**davT (5-aminovalerate aminotransferase DavT) in Pseudomonas aeruginosa**

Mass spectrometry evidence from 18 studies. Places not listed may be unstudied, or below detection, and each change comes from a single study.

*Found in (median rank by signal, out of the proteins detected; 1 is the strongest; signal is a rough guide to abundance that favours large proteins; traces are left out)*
- cultured cells (Pseudomonas aeruginosa with Pseudomonas phage WCHPA-P1)  #21 of 3400 (1 study)
- cultured cells  #80 of 2500 (12 studies, middle half 60 to 140)
- cultured cells (Pseudomonas aeruginosa with Pseudomonas phage phiKZ)  #110 of 3000 (2 studies, 100 to 120)
- intracellular in epithelial cells (Pseudomonas aeruginosa with Homo sapiens)  #720 of 4200 (1 study)

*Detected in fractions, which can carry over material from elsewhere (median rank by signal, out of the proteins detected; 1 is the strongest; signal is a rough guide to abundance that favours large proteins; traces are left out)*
- cultured cells, soluble fraction  #120 of 2200 (1 study)
- cultured cells, cell surface  #230 of 930 (1 study)
- cultured cells, extracellular vesicles  #300 of 1500 (2 studies, 260 to 340)